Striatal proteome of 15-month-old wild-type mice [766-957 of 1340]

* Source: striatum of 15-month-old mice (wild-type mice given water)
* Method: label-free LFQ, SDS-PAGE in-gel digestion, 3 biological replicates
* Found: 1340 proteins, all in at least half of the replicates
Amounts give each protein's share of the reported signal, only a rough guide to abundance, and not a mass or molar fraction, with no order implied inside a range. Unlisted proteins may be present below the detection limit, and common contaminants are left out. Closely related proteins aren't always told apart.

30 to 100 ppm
* Abl interactor 2 (Abi2)
* Active breakpoint cluster region-related protein (Abr)
* Long-chain specific acyl-CoA dehydrogenase, mitochondrial (Acadl)
* Medium-chain acyl-CoA ligase ACSF2, mitochondrial (Acsf2)
* Beta-centractin (Actr1b)
* Gamma-adducin (Add3)
* Adenosine kinase (Adk)
* Acylglycerol kinase, mitochondrial (Agk)
* Adenylate kinase 4, mitochondrial (Ak4)
* Aflatoxin B1 aldehyde reductase member 2 (Akr7a2)
* Aldehyde dehydrogenase X, mitochondrial (Aldh1b1)
* 4-trimethylaminobutyraldehyde dehydrogenase (Aldh9a1)
* Ankyrin repeat domain-containing protein 63 (Ankrd63)
* AP-1 complex subunit gamma-1 (Ap1g1)
* AP-3 complex subunit delta-1 (Ap3d1)
* MICOS complex subunit Mic26 (Apoo)
* DCC-interacting protein 13-alpha (Appl1)
* ADP-ribosylation factor 5 (Arf5)
* Arfaptin-2 (Arfip2)
* Rho guanine nucleotide exchange factor 2 (Arhgef2)
* ADP-ribosylation factor-like protein 8B (Arl8b)
* Bifunctional purine biosynthesis protein ATIC (Atic)
* Atlastin-1 (Atl1)
* Calcium-transporting ATPase (Atp2b3)
* Phospholipid-transporting ATPase IA (Atp8a1)
* Basigin (Bsg)
* Phospholipid transfer protein C2CD2L (C2cd2l)
* Voltage-dependent calcium channel subunit alpha-2/delta-3 (Cacna2d3)
* Cell adhesion molecule 1 (Cadm1)
* Calretinin (Calb2)
* calcium/calmodulin-dependent protein kinase (Camk2d)
* Peripheral plasma membrane protein CASK (Cask)
* Caskin-1 (Caskin1)
* CD9 antigen (Cd9)
* CUGBP Elav-like family member 2 (Celf2)
* CLIP-associating protein 2 (Clasp2)
* Contactin-associated protein-like 2 (Cntnap2)
* COP9 signalosome complex subunit 2 (Cops2)
* COP9 signalosome complex subunit 5 (Cops5)
* Coronin-1B (Coro1b)
* Carboxypeptidase E (Cpe)
* Adapter molecule crk (Crk)
* Quinone oxidoreductase (Cryz)
* Exportin-2 (Cse1l)
* Cystatin-C (Cst3)
* Cytochrome b5 (Cyb5a)
* Aspartate--tRNA ligase, cytoplasmic (Dars1)
* Drebrin-like protein (Dbnl)
* Serine/threonine-protein kinase DCLK1 (Dclk1)
* Spliceosome RNA helicase Ddx39b (Ddx39b/Ddx39a)
* ATP-dependent RNA helicase A (Dhx9)
* Disks large homolog 3 (Dlg3)
* DnaJ homolog subfamily A member 1 (Dnaja1)
* DnaJ homolog subfamily B member 6 (Dnajb6)
* Inactive dipeptidyl peptidase 10 (Dpp10)
* Elongin-B (Elob)
* ERC protein 2 (Erc2)
* Fatty acid-binding protein, heart (Fabp3)
* Protein FAM162A (Fam162a)
* Mitochondrial fission 1 protein (Fis1)
* Flotillin-1 (Flot1)
* Ferritin light chain 1 (Ftl1)
* Glucose-6-phosphate 1-dehydrogenase X (G6pdx)
* Glutamate decarboxylase 1 (Gad1)
* Glycolipid transfer protein (Gltp)
* Guanine nucleotide-binding protein G(i) subunit alpha-2 (Gnai2)
* Guanine nucleotide-binding protein G(s) subunit alpha isoforms short (Gnas)
* Guanine nucleotide-binding protein G(z) subunit alpha (Gnaz)
* Guanine nucleotide-binding protein G(I)/G(S)/G(O) subunit gamma-12 (Gng12)
* Guanine nucleotide-binding protein G(I)/G(S)/G(O) subunit gamma-2 (Gng2)
* Glycerol-3-phosphate dehydrogenase 1-like protein (Gpd1l)
* Glutathione peroxidase 1 (Gpx1)
* Phospholipid hydroperoxide glutathione peroxidase GPX4 (Gpx4)
* Glutamate receptor 2 (Gria2)
* GRIP1-associated protein 1 (Gripap1)
* Glutathione S-transferase A4 (Gsta4)
* Histone H1.0 (H1-0)
* Histone H1.4 (H1-4)
* Histone H2A.V (H2az2/H2az1)
* Trifunctional enzyme subunit beta, mitochondrial (Hadhb)
* Hyaluronan and proteoglycan link protein 2 (Hapln2)
* Hepatoma-derived growth factor-related protein 3 (Hdgfl3)
* 3-hydroxyisobutyryl-CoA hydrolase, mitochondrial (Hibch)
* Heme oxygenase 2 (Hmox2)
* Heterogeneous nuclear ribonucleoprotein M (Hnrnpm)
* Heterogeneous nuclear ribonucleoprotein U-like protein 2 (Hnrnpul2)
* Heat shock-related 70 kDa protein 2 (Hspa2)
* Inverted formin-2 (Inf2)
* IQ motif and SEC7 domain-containing protein 1 (Iqsec1)
* Inositol-3-phosphate synthase 1 (Isyna1)
* Inositol-trisphosphate 3-kinase A (Itpka)
* Inositol 1,4,5-trisphosphate-gated calcium channel ITPR1 (Itpr1)
* Alpha-ketoglutarate dehydrogenase component 4 (Kgd4)
* Far upstream element-binding protein 2 (Khsrp)
* Kinesin-like protein KIF21A (Kif21a)
* Kinesin light chain 1 (Klc1)
* LanC-like protein 2 (Lancl2)
* Lon protease homolog, mitochondrial (Lonp1)
* Prolow-density lipoprotein receptor-related protein 1 (Lrp1)
* Leucine-rich PPR motif-containing protein, mitochondrial (Lrpprc)
* Leucine-rich repeat-containing protein 7 (Lrrc7)
* Core histone macro-H2A.1 (Macroh2a1)
* Mitogen-activated protein kinase 3 (Mapk3)
* Microtubule-associated protein RP/EB family member 1 (Mapre1)
* S-adenosylmethionine synthase isoform type-2 (Mat2a)
* Monoglyceride lipase (Mgll)
* MAGUK p55 subfamily member 2 (Mpp2)
* MAGUK p55 subfamily member 3 (Mpp3)
* Mitochondrial amidoxime reducing component 2 (Mtarc2)
* Monofunctional C1-tetrahydrofolate synthase, mitochondrial (Mthfd1l)
* Myelin expression factor 2 (Myef2)
* Nucleosome assembly protein 1-like 1 (Nap1l1)
* Nucleosome assembly protein 1-like 4 (Nap1l4)
* Neurocalcin-delta (Ncald)
* Neural cell adhesion molecule 2 (Ncam2)
* NADH dehydrogenase [ubiquinone] 1 beta subcomplex subunit 11, mitochondrial (Ndufb11)
* NADH dehydrogenase [ubiquinone] 1 subunit C2 (Ndufc2)
* N-terminal EF-hand calcium-binding protein 2 (Necab2)
* Ephexin-1 (Ngef)
* Non-POU domain-containing octamer-binding protein (Nono)
* Neurexin-3 (Nrxn3)
* 5'(3')-deoxyribonucleotidase, cytosolic type (Nt5c)
* Cleavage and polyadenylation specificity factor subunit 5 (Nudt21)
* Ornithine aminotransferase, mitochondrial (Oat)
* Phosphofurin acidic cluster sorting protein 1 (Pacs1)
* Propionyl-CoA carboxylase alpha chain, mitochondrial (Pcca)
* Propionyl-CoA carboxylase beta chain, mitochondrial (Pccb)
* Astrocytic phosphoprotein PEA-15 (Pea15)
* Phosphatidylinositol 5-phosphate 4-kinase type-2 beta (Pip4k2b)
* Pyridoxal phosphate homeostasis protein (Plpbp)
* Peptidyl-prolyl cis-trans isomerase B (Ppib)
* Serine/threonine-protein phosphatase 2A 56 kDa regulatory subunit (Ppp2r5d)
* Serine/threonine-protein phosphatase 5 (Ppp5c)
* cAMP-dependent protein kinase catalytic subunit alpha (Prkaca)
* Protein kinase C epsilon type (Prkce)
* 26S proteasome regulatory subunit 4 (Psmc1)
* 26S proteasome regulatory subunit 8 (Psmc5)
* 26S proteasome non-ATPase regulatory subunit 13 (Psmd13)
* Paraspeckle component 1 (Pspc1)
* Pleiotrophin (Ptn)
* Tyrosine-protein phosphatase non-receptor type 11 (Ptpn11)
* Tyrosine-protein phosphatase non-receptor type 5 (Ptpn5)
* Glycogen phosphorylase, muscle form (Pygm)
* Ras-related protein Rab-18 (Rab18)
* Ras-related protein Rab-1B (Rab1b)
* Ras-related protein Rab-21 (Rab21)
* Rap1 GTPase-activating protein 1 (Rap1gap)
* Aminopeptidase B (Rnpep)
* Rho-associated protein kinase 2 (Rock2)
* Large ribosomal subunit protein uL5 (Rpl11)
* Large ribosomal subunit protein eL13 (Rpl13)
* Large ribosomal subunit protein eL19 (Rpl19)
* Large ribosomal subunit protein eL27 (Rpl27)
* Large ribosomal subunit protein eL28 (Rpl28)
* Large ribosomal subunit protein eL31 (Rpl31)
* Large ribosomal subunit protein uL4 (Rpl4)
* Large ribosomal subunit protein eL8 (Rpl7a)
* Small ribosomal subunit protein uS11 (Rps14)
* Small ribosomal subunit protein uS5 (Rps2)
* Small ribosomal subunit protein eS7 (Rps7)
* Small ribosomal subunit protein eS8 (Rps8)
* RNA-splicing ligase RtcB homolog (Rtcb)
* Sorting and assembly machinery component 50 homolog (Samm50)
* Secretory carrier-associated membrane protein 5 (Scamp5)
* Alpha-1-antitrypsin 1-3 (Serpina1c/Serpina1a)
* Small glutamine-rich tetratricopeptide repeat-containing protein alpha (Sgta)
* Solute carrier family 2, facilitated glucose transporter member 3 (Slc2a3)
* Electrogenic sodium bicarbonate cotransporter 1 (Slc4a4)
* Stromal membrane-associated protein 1 (Smap1)
* Sorting nexin-12 (Snx12)
* Sorcin (Sri)
* Spermidine synthase (Srm)
* Serine/arginine-rich splicing factor 1 (Srsf1)
* Serine/arginine-rich splicing factor 2 (Srsf2)
* Serine/arginine-rich splicing factor 7 (Srsf7)
* Syntaxin-12 (Stx12)
* Toll-interacting protein (Tollip)
* Tubulin polymerization-promoting protein family member 3 (Tppp3)
* Tripartite motif-containing protein 2 (Trim2)
* Tetraspanin-2 (Tspan2)
* Protein tweety homolog 1 (Ttyh1)
* Thioredoxin (Txn)
* Ubiquitin-conjugating enzyme E2 D2 (Ube2d2)
* Ubiquilin-2 (Ubqln2)
* UBX domain-containing protein 6 (Ubxn6)
* UTP--glucose-1-phosphate uridylyltransferase (Ugp2)
* Ubiquitin carboxyl-terminal hydrolase 14 (Usp14)
* Vimentin (Vim)
* Vacuolar protein sorting-associated protein 29 (Vps29)
* WD repeat-containing protein 37 (Wdr37)
* Synaptobrevin homolog YKT6 (Ykt6)
* Zinc finger C2HC domain-containing protein 1A (Zc2hc1a)